**Rab4b Ras-related protein Rab-4B in Mus musculus [Q91ZR1]**

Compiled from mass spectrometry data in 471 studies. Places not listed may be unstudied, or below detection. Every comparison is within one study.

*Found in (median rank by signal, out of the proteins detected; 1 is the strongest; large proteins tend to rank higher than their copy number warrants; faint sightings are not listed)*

- blood myeloid cells: #300 of 6000 (1 study)
- brainstem: #330 of 5000 (2 studies, 210 to 440)
- nucleus accumbens: #850 of 5400 (1 study)
- splenic red pulp macrophages: #990 of 6400 (1 study)
- dorsal root ganglion macrophages: #610 of 1900 (1 study)
- midbrain: #1000 of 5100 (1 study)
- spleen B cells: #1100 of 5900 (2 studies)
- cortex: #1100 of 5400 (2 studies, 900 to 1400)
- dorsal root ganglion: #1400 of 7900 (3 studies, 1300 to 2800)
- bone marrow neutrophils: #1000 of 4100 (2 studies, 740 to 1300)
- late 2-cell embryo: #1200 of 5200 (2 studies, 790 to 1500)
- late 1-cell embryo: #1200 of 5200 (2 studies, 680 to 1600)
- spinal cord macrophages: #1500 of 8400 (1 study)
- astrocytes: #1400 of 6800 (2 studies, 1100 to 1700)
- mini-oocytes: #1300 of 6000 (1 study)
- marginal zone B cells: #1200 of 4900 (1 study)
- splenic marginal zone B cells: #1200 of 4900 (1 study)
- B cells: #1400 of 6000 (3 studies, 880 to 2600)
- microglia: #1300 of 6000 (9 studies, middle half 1300 to 1800)
- activated B cells: #1600 of 7800 (2 studies, 1300 to 1900)
- cultured microglia: #1500 of 7000 (1 study)
- hippocampal neurons: #1700 of 7300 (2 studies, 1200 to 2100)
- sperm: #1300 of 4200 (3 studies, 1200 to 1400)
- MII oocytes: #1400 of 5200 (3 studies, 750 to 1500)
- primary neurons: #1900 of 9200 (1 study)
- Hoxb8-derived neutrophils: #1300 of 3900 (1 study)
- germinal vesicle oocytes: #1300 of 3800 (2 studies, 950 to 1600)
- round spermatids: #1600 of 6100 (2 studies, 1400 to 1800)
- peritoneal macrophages: #1700 of 6800 (1 study)
- 4-cell embryo: #950 of 2000 (3 studies, 860 to 1400)
- lung neutrophils: #1300 of 4000 (2 studies, 950 to 1700)
- corpus callosum: #1500 of 5100 (2 studies, 1300 to 1700)
- dentate gyrus: #1500 of 4700 (1 study)
- hypothalamus: #1700 of 6000 (7 studies, 1200 to 2500)
- full-grown oocytes: #1300 of 3800 (2 studies, 1100 to 1600)
- pancreas: #1900 of 7400 (2 studies, 900 to 2800)
- alveolar macrophages: #1400 of 4000 (1 study)
- mast cells: #1800 of 6600 (1 study)
- natural killer cells: #1500 of 4600 (2 studies, 1100 to 1900)
- kidney glomerulus: #2100 of 8800 (1 study)
- 2-cell embryo: #980 of 1800 (2 studies, 820 to 1100)
- synovial fluid cells: #1300 of 3100 (1 study)
- testis: #1900 of 6600 (6 studies, 1400 to 4500)
- morula: #1500 of 4300 (2 studies)
- metaphase II oocytes: #940 of 1600 (1 study)
- cerebrospinal fluid: #1000 of 1900 (2 studies, 960 to 1100)
- mixed forebrain culture: #1300 of 3300 (1 study)
- 8-cell embryo: #1100 of 2400 (3 studies, 960 to 1500)
- hippocampus: #1600 of 4500 (36 studies, middle half 1400 to 2200)
- ventral tegmental area: #1400 of 3200 (1 study)
- MIN6 cells: #2200 of 8300 (1 study)
- gonadal adipose tissue: #2000 of 6400 (1 study)
- spleen: #2000 of 6600 (11 studies, middle half 1900 to 2100)
- brain: #1800 of 5400 (39 studies, middle half 1500 to 2200)
- spinal cord: #1400 of 3500 (3 studies, 900 to 1600)
- oocytes: #1500 of 3700 (3 studies, 580 to 3200)
- gastric epithelial cells: #1600 of 4400 (1 study)
- naive CD4+ T cells: #1500 of 3800 (3 studies, 1100 to 1800)
- muscle: #1500 of 3500 (1 study)
- 1-cell embryo: #1100 of 2000 (2 studies, 890 to 1300)
- cortical neurons: #1800 of 5200 (8 studies, middle half 1700 to 2500)
- cerebral cortex: #1800 of 4800 (12 studies, middle half 1600 to 2300)
- bone marrow-derived macrophages: #1800 of 5100 (11 studies, middle half 1400 to 2800)
- blood basophils: #1600 of 3700 (1 study)
- cortical cultures: #1700 of 4200 (1 study)
- glomeruli: #2600 of 9700 (1 study)
- large intestine: #2200 of 7300 (1 study)
- cortical cultures (Mus musculus with Human alphaherpesvirus 1): #1700 of 4100 (1 study)
- thalamus: #2500 of 8800 (1 study)
- cerebellum: #2100 of 6000 (7 studies, 760 to 3000)
- tenocytes: #2100 of 6200 (1 study)
- BV-2 cells: #2200 of 7100 (2 studies, 1600 to 2900)
- skin fibroblasts: #2000 of 5400 (1 study)
- C2C12 myotubes: #1900 of 5300 (2 studies, 1300 to 2600)
- small intestine: #2100 of 6000 (2 studies, 2000 to 2200)
- medial prefrontal cortex: #1300 of 2400 (1 study)
- Paneth cells (Mus musculus with Salmonella enterica): #1800 of 4600 (1 study)
- thymus: #2400 of 7900 (2 studies, 2000 to 2800)
- pancreatic islets: #2300 of 7200 (4 studies, 2100 to 3000)
- intestinal epithelial cells: #2400 of 7300 (1 study)
- gonadal white adipocytes: #2400 of 7600 (1 study)
- macrophages: #2100 of 5500 (2 studies, 1300 to 2900)
- pancreatic cancer organoids: #2000 of 5100 (1 study)
- neural retina: #2200 of 6200 (2 studies, 1700 to 2700)
- thoracic aorta: #2500 of 7900 (1 study)
- nucleus pulposus: #1800 of 4300 (1 study)
- Paneth cells: #1900 of 4600 (1 study)
- lung: #2300 of 6300 (13 studies, middle half 1900 to 3000)
- forebrain excitatory neurons: #2000 of 4700 (1 study)
- CD8+ T cells: #2400 of 6700 (11 studies, middle half 1900 to 3000)
- preosteoclasts: #2200 of 5600 (1 study)
- cytotoxic T cells: #2400 of 6600 (5 studies, 2300 to 3500)
- bone marrow-derived dendritic cells: #1600 of 2900 (2 studies, 1500 to 1700)
- activated T cells: #1400 of 2300 (1 study)
- glomerular endothelial cells: #1900 of 4000 (1 study)
- sciatic nerve: #2200 of 5500 (6 studies, 1500 to 2600)
- Hoxb8-derived macrophages: #2100 of 5100 (2 studies, 1400 to 2900)
- liver-recruited macrophages: #2000 of 4600 (1 study)
- pericytes: #2100 of 5000 (1 study)
- naive CD8+ T cells: #2100 of 4700 (2 studies, 1600 to 2500)
- CD4+ T cells: #2500 of 7100 (7 studies, 2100 to 3100)
- NIH-3T3 cells: #2500 of 6800 (3 studies, 2500 to 4000)
- RAW264.7 cells: #2200 of 5100 (4 studies, 1000 to 3000)
- colon epithelial cells: #2100 of 4700 (3 studies, 1700 to 3200)
- circle of Willis: #2000 of 4000 (1 study)
- MutuDC cells: #2500 of 6400 (1 study)
- brain endothelial cells: #2300 of 5500 (3 studies, 1600 to 2400)
- T cells: #2500 of 6100 (3 studies, 1400 to 3900)
- pancreatic epithelial cells: #2300 of 5400 (1 study)
- cortical neurons (Mus musculus with West Nile virus): #2200 of 4800 (1 study)
- aortic root: #1600 of 2400 (1 study)
- Y1 cells: #1900 of 3400 (1 study)
- cortical astrocytes: #2600 of 6500 (1 study)
- epididymal white adipose tissue: #2600 of 6700 (2 studies, 2400 to 2900)
- granulosa cells: #1800 of 3200 (1 study)
- calvaria: #2200 of 4600 (1 study)
- frontal cortex: #2400 of 5400 (2 studies, 2100 to 2700)
- reticulocytes: #1700 of 2700 (1 study)
- olfactory bulb: #2300 of 4800 (2 studies, 1700 to 2800)
- bone marrow: #2800 of 7600 (2 studies, 2300 to 3400)
- peripheral nerve: #1800 of 2900 (1 study)
- ileum: #2600 of 6100 (1 study)
- hippocampal CA pyramidal cell layer: #2000 of 3800 (1 study)
- subcutaneous white adipose tissue: #2600 of 6100 (3 studies, 1800 to 3000)
- proximal colon: #2600 of 5900 (1 study)
- bone marrow-derived dendritic cells (Mus musculus with Murine coronavirus): #1700 of 2600 (1 study)
- liver endothelial cells: #2100 of 4100 (1 study)
- leukemia stem cells: #2600 of 6100 (2 studies, 1700 to 3500)
- peritoneal mast cells: #2300 of 4700 (1 study)
- fibroblasts: #3000 of 7900 (1 study)
- striatum: #2500 of 5400 (8 studies, middle half 1500 to 2800)
- stomach: #3000 of 7700 (3 studies, 2100 to 3600)
- tendon: #2000 of 3600 (1 study)
- peritoneal exudate cells: #2300 of 4700 (1 study)
- cardiac outflow tract: #2700 of 6200 (1 study)
- spinal cord neural stem cells: #2500 of 5400 (1 study)
- colon: #2400 of 4800 (7 studies, 1700 to 3800)
- γδT17 cells: #2700 of 6100 (1 study)
- C2C12 cells: #2800 of 6100 (2 studies, 2700 to 2800)
- cortico-hippocampal neurons: #2200 of 3800 (1 study)
- GT1-7 cells: #2200 of 3700 (1 study)
- distal colon: #2700 of 6000 (1 study)
- Th17 cells: #2400 of 4600 (2 studies, 1400 to 3400)
- adipose tissue: #2900 of 6500 (1 study)
- subcutaneous adipose tissue: #2800 of 6200 (2 studies, 2500 to 3100)
- kidney: #2800 of 6300 (12 studies, middle half 2700 to 3200)
- visceral adipose tissue: #2900 of 6300 (2 studies, 2500 to 3200)
- aorta: #2400 of 4400 (3 studies)
- liver sinusoidal endothelial cells: #2900 of 6500 (1 study)
- retina: #2500 of 4800 (7 studies, 510 to 2900)
- cancer-associated fibroblasts: #2700 of 5500 (1 study)
- embryonic fibroblasts: #3000 of 6500 (17 studies, middle half 2500 to 3300)
- spinal cord stem cell cultures: #2600 of 4900 (1 study)
- small intestine epithelium: #2600 of 4900 (1 study)
- Th2 cells: #3100 of 7200 (2 studies, 3100 to 3200)
- glomerulus: #2900 of 6200 (4 studies, 2400 to 4100)
- hepatoma cells: #3500 of 8600 (1 study)
- bone marrow monocytes: #2400 of 4100 (1 study)
- lung fibroblasts: #3100 of 7100 (1 study)
- left ventricle: #2700 of 5000 (2 studies, 2500 to 2900)
- AML cells: #2800 of 5600 (1 study)
- bEnd.3 cells: #2800 of 5300 (2 studies, 2100 to 3500)
- cardiomyocytes: #2800 of 5500 (3 studies, 570 to 3900)
- bone marrow pro/pre-B cells: #2500 of 4200 (1 study)
- lung tumor: #2800 of 5000 (2 studies, 2400 to 3100)
- embryonic cerebral cortex: #3100 of 6200 (2 studies, 3000 to 3200)
- brown adipose tissue: #2900 of 5400 (4 studies, 1900 to 3700)
- spleen T cells: #2300 of 3300 (1 study)
- calvarial osteoblasts: #2800 of 4800 (1 study)
- NSC-34 cells: #3200 of 6300 (1 study)
- prefrontal cortex: #3000 of 5600 (4 studies, 2000 to 3400)
- dentate gyrus granule cell layer: #2500 of 3700 (1 study)
- ovary: #3400 of 6900 (2 studies, 3000 to 3700)
- right atrium: #3000 of 5500 (2 studies, 2300 to 3800)
- neuroblastoma tumor: #3700 of 8200 (2 studies, 3000 to 4500)
- AML12 cells: #3100 of 5800 (2 studies, 2800 to 3500)
- inhibitory forebrain neurons: #2500 of 3800 (1 study)
- activated splenocytes: #2900 of 5000 (1 study)
- hematopoietic progenitor cells: #3400 of 6600 (1 study)
- IMG microglial cells: #3700 of 7700 (2 studies, 3500 to 3800)
- left atrium: #3000 of 5300 (2 studies, 2200 to 3800)
- colon epithelium (Mus musculus with Citrobacter rodentium): #3300 of 6300 (1 study)
- pelvis: #3300 of 6100 (1 study)
- forearm bone: #3400 of 6400 (1 study)
- J774A.1 cells: #3300 of 5900 (1 study)
- embryonic stem cells: #3200 of 5700 (15 studies, middle half 2600 to 3600)
- T-cell blasts: #2700 of 4100 (1 study)
- bone marrow inflammatory monocytes: #3500 of 6700 (1 study)
- heart: #3100 of 5200 (8 studies, middle half 2600 to 3600)
- liver: #3400 of 6300 (32 studies, middle half 3200 to 3900)
- pancreatic cancer cells: #3700 of 7100 (1 study)
- femur: #3400 of 6200 (1 study)
- kidney tubules: #3400 of 6100 (2 studies, 3000 to 3800)
- Hoxb8 progenitor cells: #3100 of 4800 (1 study)
- N9 microglia: #3500 of 6300 (1 study)
- iKras PDAC cells: #3200 of 5100 (1 study)
- immortalized bone marrow-derived macrophages: #3600 of 6300 (1 study)
- MEF cells: #3200 of 5100 (1 study)
- skeletal muscle: #4000 of 7500 (2 studies, 3900 to 4100)
- cultured hippocampal neurons: #3100 of 4400 (1 study)
- colon (Mus musculus with Citrobacter rodentium): #3200 of 4700 (1 study)
- Neuro-2a cells: #3900 of 7200 (2 studies, 3800 to 4100)
- immortalized macrophages: #3300 of 4900 (1 study)
- intestine: #4200 of 7800 (2 studies, 3800 to 4600)
- Ba/F3 cells: #3400 of 4900 (1 study)
- primary myoblasts: #3800 of 6000 (1 study)
- podocytes: #3600 of 5500 (2 studies, 2200 to 5000)
- MH22a cells: #3900 of 6300 (1 study)
- spermatocytes: #4300 of 7000 (1 study)
- BMA3.1A7 cells: #3800 of 5500 (1 study)
- pluripotent stem cells: #4300 of 7000 (1 study)
- spermatogonia: #4500 of 7300 (1 study)
- forebrain: #4700 of 7600 (1 study)
- Hepa 1-6 cells: #4800 of 7800 (1 study)
- embryo head: #4800 of 7400 (1 study)
- blood progenitor cells: #5200 of 8300 (1 study)
- ML-1 cells: #4900 of 7000 (1 study)

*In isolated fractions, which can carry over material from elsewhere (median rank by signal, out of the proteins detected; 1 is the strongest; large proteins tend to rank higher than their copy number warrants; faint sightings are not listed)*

- cultured cancer cell lines, extracellular vesicles: #97 of 1400 (1 study)
- small intestinal epithelial cells, membranes: #650 of 6400 (1 study)
- brain, extracellular vesicles: #540 of 3700 (1 study)
- brain, membranes: #630 of 3900 (2 studies, 99 to 1200)
- cortical neuron neurites, neurites: #770 of 4500 (1 study)
- bone marrow-derived macrophages, phagosomes: #540 of 2100 (1 study)
- bone marrow, membranes: #1100 of 8500 (1 study)
- hippocampus, cytosol: #1200 of 7800 (1 study)
- cerebral cortex, cytosol: #1200 of 8200 (1 study)
- cerebral cortex, synaptosomes: #1300 of 8100 (1 study)
- striatum, synaptic membranes: #700 of 2400 (1 study)
- brain microvessels, microvascular fragments: #1400 of 9100 (1 study)
- hippocampus, synaptosomes: #1200 of 6600 (2 studies, 1200 to 1300)
- mesothelial cells, membranes: #1400 of 6000 (1 study)
- lung, nuclear extract: #1600 of 7400 (1 study)
- hepatic stellate cells, membranes: #1200 of 3900 (1 study)
- cortical neuron soma, soma: #1500 of 5800 (1 study)

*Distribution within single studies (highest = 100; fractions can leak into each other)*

- brain 100, kidney 48, liver 38
- spleen 100, thymus 22
- 4-cell embryo 100, morula 100, 8-cell embryo 92, MII oocytes 91, down to blastocyst 40
- cultured microglia 100, microglia 65, BV-2 cells 33
- brain 100, kidney 52, liver 46
- brain 100, lung 60, subcutaneous white adipose tissue 53, gonadal adipose tissue 46, down to heart 27
- dorsal root ganglion 100, dorsal spinal cord 88, sciatic nerve 48, paw skin 11
- fractions of 4T1 cells: 2800 g pellet 100, large extracellular vesicles 84, small extracellular vesicles 73, blebbisomes 29, down to motile vesicles 21

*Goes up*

- rapamycin vs no rapamycin, both with anti-IgM + anti-CD40 + IL-4, in primary B cells from mouse lymph nodes, activated in culture: 1.9-fold (n=3)
- 50 nM rapamycin (40 h) vs DMSO in Elp3 knockout cells, in mouse EPP2 pancreatic cancer cells with doxycycline-induced Cas9: 1.6-fold (n=5)
- heterozygous Chchd10 mutant knock-in vs wild type, in heart tissue of mice: 1.3-fold (n=4)
- cardiac-specific Cox10 knockout vs wild type, in heart of young mice: 1.5-fold (n=5)
- AAV wild-type Rbm20 vs PBS, in wild-type mice, in hearts of mice: 1.3-fold (n=4)
- Rbm20 P635L knock-in vs wild type, in NP-40 soluble fraction of left ventricles of 14-17 week old mice: 1.4-fold (n=6)
- Rbm20 R636Q knock-in vs wild type, in NP-40 soluble fraction of left ventricles of 14-17 week old mice: 1.4-fold (n=6)
- day 4 neutrophils vs day 0 progenitors, control cells, in neutrophils differentiated from mouse Hoxb8 cells for 4 days vs mouse Hoxb8 cell-derived progenitors, before differentiation: 4.6-fold (n=3)
- hepatocyte Tsc1 knockout with RagA GTP vs wild type, in livers of adult female mice after 24 h fasting: 1.4-fold (n=4)
- C26 tumour-bearing cachexia vs PBS control, both vehicle-treated, in liver of adult male CD2F1 mice: 2.7-fold (n=4)
- bleomycin vs saline, in Vcan heterozygous mice, in lung tissue of mice: 1.7-fold (n=3)
- IgE, IL-4 and IL-33 vs untreated, in cultured primary mouse mast cells: 1.6-fold (n=4)
- P0 vs E17, in neocortex lysate of CD-1 mice: 1.9-fold (n=3)
- postnatal day 5 vs day 2, in oocytes isolated from mouse ovaries: 2-fold (n=6)
- postnatal day 15 vs day 10, in oocytes isolated from mouse ovaries: 1.6-fold (n=6)
- IFN-γ activation vs resting, in phagosomes isolated from RAW264.7 mouse macrophages: 2.4-fold (n=3)
- zygotene vs leptotene spermatocytes, in sorted male germ cells from mouse testis: 1.7-fold (n=3)
- 4 weeks vs 1 week of age, in spleen of C57BL/6J mice: 2.1-fold (n=10)

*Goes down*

- LPS + IL-4 stimulation vs naive, in primary B cells from mouse lymph nodes, activated in culture: 2.2-fold (n=3)
- activated vs naive, in primary B cells from mouse lymph nodes: 2-fold (n=3)
- LPS and IL-4 (24 h) vs naive, in CD19+ B cells sorted from lymph nodes of adult C57BL/6 mice: 1.7-fold (n=3)
- anti-CD40 + IL-4 (40 h) vs naive, in B cells purified from lymph nodes of adult C57BL/6 mice: 3-fold (n=3)
- anti-IgM (40 h) vs naive, in B cells purified from lymph nodes of adult C57BL/6 mice: 2.7-fold (n=3)
- anti-IgM + anti-CD40 (40 h) vs naive, in B cells purified from lymph nodes of adult C57BL/6 mice: 3.7-fold (n=3)
- anti-IgM + anti-CD40 + IL-4 (40 h) vs naive, in B cells purified from lymph nodes of adult C57BL/6 mice: 4.4-fold (n=3)
- anti-IgM + IL-4 (40 h) vs naive, in B cells purified from lymph nodes of adult C57BL/6 mice: 4.7-fold (n=3)
- CD3/CD28 stimulation for 48 h vs not stimulated, Foxk1 knockout, in CD8+ T cells from wild-type mice: 3.6-fold (n=4)
- day 3 vs day 0 of reprogramming, CYLD-deficient, in mouse embryonic fibroblasts and early iPSC colonies during reprogramming with Yamanaka factors: 1.6-fold (n=3)
- Clpp knockout vs control, both with non-targeting siRNA, in immortalized mouse embryonic fibroblasts: quantified only in control (n=3)
- Lonp1 siRNA knockdown (48 h) vs non-targeting siRNA, in immortalized mouse embryonic fibroblasts: quantified only in control (n=3)
- Clpp knockout plus Lonp1 knockdown vs control, in immortalized mouse embryonic fibroblasts: quantified only in control (n=3)
- 2iL to serum/LIF for 3 days vs 2iL, in mouse E14Tg2a embryonic stem cells: 1.7-fold (n=3)
- 2iL to serum/LIF for 7 days vs 2iL, in mouse E14Tg2a embryonic stem cells: 1.6-fold (n=3)
- osmotic stress (sucrose 450 mosm/L, 24 h) vs control medium, both Bpgm knockdown, in mouse embryonic fibroblast (MEF) cells: 1.8-fold (n=5)
- 8F mini-oocytes (day 21) vs in vivo fully grown oocytes, in oocyte-like cells (mini-oocytes) induced in culture from mouse embryonic stem cells vs fully grown oocytes collected from ovaries of mice: 1.9-fold (n=3)

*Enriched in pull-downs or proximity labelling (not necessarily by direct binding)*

- FZD4-BioID pull-down vs GFP-BioID pull-down, in streptavidin pull-downs of V5-FZD4-BioID from mouse bEnd.3 brain endothelial cells vs streptavidin pull-downs of GFP-BioID from mouse bEnd.3 brain endothelial cells: 3.9-fold (n=2)

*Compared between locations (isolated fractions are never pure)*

- MoVes vs small EVs, in extracellular vesicles from mouse 4T1 breast cancer cells: 3.1-fold lower (n=3)
- MoVes vs large EVs, in extracellular vesicles from mouse 4T1 breast cancer cells: 4.3-fold lower (n=3)
- brain capillary fraction vs whole brain lysate, in Mus musculus: 2.9-fold lower (n=4)
- GFP-positive interneurons vs GFP-negative cells, both sham, in Mus musculus: 5.7-fold higher (n=6)
- kidney vs brain, in Mus musculus: 2.1-fold lower (n=2)
- kidney vs brain, in Mus musculus: 1.9-fold lower (n=2)
- kidney vs liver, ZT7, in Mus musculus nuclear extract: 2.1-fold higher (n=3)
- kidney vs liver, ZT10, in Mus musculus nuclear extract: 1.7-fold higher (n=3)
- liver vs brain, in Mus musculus: 2.6-fold lower (n=2)
- liver vs brain, in Mus musculus: 2.2-fold lower (n=2)
- lung vs liver, ZT7, in Mus musculus nuclear extract: 3.9-fold higher (n=3)
- mesangial cells vs endothelial cells, in Mus musculus: 2-fold lower (n=5)
- TIS vs parental cell lysate, in Mus musculus T-cell blasts: 5.6-fold higher (n=3)
- exosomes vs parental cell lysate, in Mus musculus T-cell blasts: 2.9-fold higher (n=3)
- exosomes vs parental cell lysate, in Mus musculus T-cell blasts: 3-fold higher (n=3)
- thymus vs spleen, in Mus musculus: 5.1-fold lower (n=3)

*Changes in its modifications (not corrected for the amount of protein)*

- Y189 phosphotyrosine (Q91ZR1): Fgfr2 lacking exon 18 vs full-length Fgfr2, in mouse NMuMG mammary epithelial cells stably expressing the indicated construct: 2.6-fold higher (n=3)